# SLC52A2, Solute carrier family 52, riboflavin transporter, member 2 in Homo sapiens [Q9HAB3]

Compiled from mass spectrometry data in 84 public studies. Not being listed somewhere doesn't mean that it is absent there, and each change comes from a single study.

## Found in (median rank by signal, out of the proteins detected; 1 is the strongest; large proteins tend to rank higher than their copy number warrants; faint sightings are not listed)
- SW1463 cells | no. 1500 of 8600 (1 study)
- jejunal enteroids | no. 1800 of 6700 (1 study)
- IMR-90 cells | no. 2000 of 7500 (1 study)
- MIA PaCa-2 cells | no. 3000 of 7700 (2 studies, 2700 to 3300)
- U2OS cells | no. 3200 of 8700 (3 studies, 2200 to 4700)
- BT-549 cells | no. 2900 of 7000 (1 study)
- blood outgrowth endothelial cells | no. 3200 of 8300 (1 study)
- cardiac endothelial cells | no. 3200 of 8400 (1 study)
- valve interstitial cells | no. 3100 of 7600 (1 study)
- A431 cells | no. 3200 of 8000 (2 studies, 1900 to 4600)
- PC-3 cells | no. 3100 of 7200 (2 studies, 2800 to 3400)
- HT-29 cells | no. 3600 of 9400 (2 studies, 3100 to 4000)
- aortic endothelial cells | no. 3400 of 8600 (1 study)
- jejunal mucosa | no. 3000 of 6400 (1 study)
- jejunal enterocytes | no. 3000 of 6200 (1 study)
- liver endothelial cells | no. 3600 of 8400 (1 study)
- SaOS-2 cells | no. 2800 of 5400 (2 studies, 1500 to 4200)
- kidney endothelial cells | no. 3600 of 8500 (1 study)
- fibroblasts | no. 3400 of 7600 (1 study)
- melanoma cells | no. 3400 of 7400 (1 study)
- HUVEC | no. 3900 of 8900 (2 studies, 3100 to 4700)
- lung endothelial cells | no. 3900 of 8500 (1 study)
- A549 cells | no. 3800 of 7700 (4 studies, 2900 to 4800)
- pericytes | no. 3600 of 6500 (1 study)
- iPSC-derived astrocytes | no. 3700 of 6900 (2 studies, 2500 to 4900)
- SUM159PT cells | no. 3300 of 5500 (1 study)
- cultured cancer cells | no. 4200 of 8300 (1 study)
- prostate cancer cells | no. 4300 of 8400 (2 studies, 4000 to 4600)
- 22Rv1 cells | no. 4000 of 7000 (2 studies, 3700 to 4300)
- brain endothelial cells | no. 4400 of 8500 (1 study)
- N/TERT-1 keratinocytes | no. 3900 of 6900 (1 study)
- Panc-1 cells | no. 3900 of 6600 (3 studies, 3300 to 5400)
- LPS141 cells | no. 4400 of 8200 (1 study)
- K562 cells | no. 4200 of 7500 (5 studies, 2800 to 5400)
- MCF10A cells | no. 4200 of 7200 (3 studies, 3400 to 4600)
- MCF-7 cells | no. 4200 of 7100 (4 studies, 3800 to 4800)
- SK-MEL-2 cells | no. 4400 of 8000 (1 study)
- pericytes (Homo sapiens with Human immunodeficiency virus 1 with Severe acute respiratory syndrome coronavirus 2) | no. 4000 of 6500 (1 study)
- Ishikawa cells | no. 4100 of 6800 (1 study)
- Huh7 cells | no. 4300 of 7200 (1 study)
- BLM cells | no. 4400 of 7700 (1 study)
- MV4-11 cells | no. 4700 of 8400 (2 studies, 3100 to 6200)
- SH-SY5Y cells | no. 4800 of 8900 (4 studies, 3000 to 6200)
- SK-MEL-147 cells | no. 4500 of 8000 (1 study)
- DLD-1 cells | no. 4900 of 9300 (2 studies, 4000 to 5800)
- pericytes (Homo sapiens with Severe acute respiratory syndrome coronavirus 2) | no. 4100 of 6500 (1 study)
- HCT116 cells | no. 4700 of 8300 (3 studies, 3400 to 6300)
- gastric cancer cell lines | no. 4500 of 7500 (1 study)
- NB1 cells | no. 4800 of 8300 (2 studies, 4200 to 5300)
- microglia | no. 4500 of 7200 (1 study)
- LNCaP AI cells | no. 4400 of 6700 (1 study)
- colorectal tumor | no. 5400 of 10000 (1 study)
- SK-N-BE(2) cells | no. 4800 of 7600 (1 study)
- A549 cells (Homo sapiens with Influenza A virus) | no. 5200 of 8600 (1 study)
- HT-1080 cells | no. 5300 of 8900 (1 study)
- HepG2 cells | no. 5200 of 8500 (3 studies, 3300 to 5500)
- induced neurons | no. 5400 of 8700 (2 studies, 4000 to 6800)
- NCI-H2030 cells | no. 5200 of 7900 (1 study)
- articular chondrocytes | no. 5000 of 7200 (1 study)
- SU.86.86 cells | no. 5300 of 7900 (1 study)
- MDA-MB-231 cells | no. 5300 of 7700 (3 studies, 4100 to 5600)
- trophectoderm-like cells | no. 5700 of 8600 (1 study)
- PSN1 cells | no. 6200 of 8900 (1 study)
- A375 cells | no. 6300 of 9000 (1 study)
- iPSC-derived cardiomyocytes | no. 7200 of 11000 (1 study)

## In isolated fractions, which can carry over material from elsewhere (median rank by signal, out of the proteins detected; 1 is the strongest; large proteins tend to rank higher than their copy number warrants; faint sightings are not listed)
- A549 cells, late endosomes (Homo sapiens with Influenza A virus) | no. 340 of 7200 (1 study)
- T128 cells, cell surface | no. 320 of 2800 (1 study)
- 786-O cells, extracellular vesicles | no. 160 of 690 (1 study)
- MIA PaCa-2 cells, cell surface | no. 260 of 1300 (1 study)
- PANC-1 cells, cell surface | no. 270 of 1400 (1 study)
- NBL-S cells, plasma membrane | no. 520 of 4800 (1 study)
- BJAB cells, cell surface | no. 250 of 940 (1 study)
- REH cells, cell surface | no. 440 of 2300 (1 study)
- SH-SY5Y cells, cell surface | no. 520 of 2300 (1 study)
- L363 cells, cell surface | no. 620 of 3000 (1 study)
- A549 cells, early endosomes (Homo sapiens with Influenza A virus) | no. 1000 of 7400 (1 study)
- RS4;11 cells, cell surface | no. 640 of 2600 (1 study)
- NLF cells, plasma membrane | no. 1100 of 4300 (1 study)
- vascular smooth muscle cells, extracellular vesicles | no. 1100 of 3900 (1 study)
- IMR-90 cells, soluble fraction | no. 1600 of 7100 (1 study)
- SH-SY5Y cells, plasma membrane | no. 1300 of 4600 (1 study)
- NB-EBC1 cells, plasma membrane | no. 1400 of 5000 (1 study)

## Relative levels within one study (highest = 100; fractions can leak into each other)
- pleura cancer cell lines 100, upper aerodigestive tract cancer cell lines 82, thyroid cancer cells 70, central nervous system cancer cell lines 67, down to haematopoietic and lymphoid cancer cell lines 32
- REH cells cell surface 100, RS4;11 cells cell surface 52, SEM cells cell surface 40, BEL-1 cells cell surface 17, down to EBV B lymphoblastoid cells cell surface 13
- PNT2 cells membranes 100, Caco-2 cells membranes 45, SK-BR-3 cells membranes 22
- MCF7 cells 100, LPS141 cells 92, SK-MEL-2 cells 88, BLM cells 80, down to Jurkat cells 22
- K562 cells 100, MOLM-16 cells 45, NOMO-1 cells 37

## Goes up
- ancestral SARS-CoV-2 (3 days) vs not infected — human Calu-3 lung adenocarcinoma cells — 1.4× (n=3)
- alpha variant SARS-CoV-2 (7 days) vs not infected — human Calu-3 lung adenocarcinoma cells — 2× (n=3)
- Torin plus ATR inhibitor vs Torin alone — cultured human cells (FamB set) — 1.4× (n=4)
- simvastatin (25 µM, 48 h) vs vehicle control — human HepG2 cells — quantified only in simvastatin (n=3, technical repeats)
- replicative senescent vs proliferative, both ATP-supplemented — NP-40-soluble fraction of human IMR90 lung fibroblasts — 1.5× (n=4)
- day 7 of neuronal induction vs undifferentiated iPSCs — human iPSC-derived cells carrying doxycycline-inducible NGN2, cultured feeder-free — 3× (n=3)
- day 14 of neuronal induction vs undifferentiated iPSCs — human iPSC-derived cells carrying doxycycline-inducible NGN2, cultured feeder-free — 2.7× (n=3)
- pitavastatin (24 h) vs DMSO, in BRAF-inhibitor resistant cells — human K029A melanoma cells — 1.4× (n=3)
- chronic BRAF-inhibitor resistant vs parental, both DMSO-treated — human K029A melanoma cells — 1.7× (n=3)
- palbociclib (7 days) vs DMSO, in serum-containing medium — human MDA-MB-231 breast cancer cells — 1.8× (n=2)
- palbociclib (7 days) vs DMSO, serum-free medium for the last 24 h — human MDA-MB-231 breast cancer cells — 1.5× (n=3)
- RMC-7977 (168 h) vs DMSO — human PANC-1 pancreatic cancer cells — 1.7× (n=3)
- differentiation for 10 days vs undifferentiated, wild type — human SH-SY5Y neuroblastoma cells — 1.6× (n=3)

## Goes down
- Torin plus CK2 inhibitor vs Torin alone — cultured human cells (FamC set) — 1.3× (n=4)
- vaccinia virus infection (18 h) vs mock — human HFFF-TERT fibroblasts, cell-surface glycoprotein enrichment — 1.4× (n=2)
- Ngn2-induced neurons (18 days) vs hiPSCs — human hiPSC-derived Ngn2-induced neurons vs human hiPSCs — 1.9× (n=2)
- pitavastatin plus GGPP vs pitavastatin alone, in BRAF-inhibitor resistant cells — human K029A melanoma cells — 1.3× (n=3)
- ATP6V1E1 knockdown vs non-targeting control — lysosomes isolated by Lyso-IP from human K562 CRISPRi cells (total lysosomal extract) — 2.1× (n=3)
- LNCaP prostate cancer cells vs benign RWPE-1 cells, both in MEM — human LNCaP prostate cancer cells vs human RWPE-1 benign prostate epithelial cells — 2.1× (n=3)
- MEK inhibitor (72 h) vs DMSO — human high-grade serous ovarian cancer cells — 1.5× (n=3)

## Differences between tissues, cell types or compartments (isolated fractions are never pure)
- late vs early endosomes, infected without amphotericin B — Homo sapiens A549 cells — 4.2× higher (n=3)
- isolated cerebral vessels vs bulk cortical tissue — cortical brain tissue of healthy adult humans — 3.1× higher (n=4)
- RS4;11 B-ALL cells vs EBV B lymphoblastoid cells — Homo sapiens cell surface — 3.8× higher (n=3)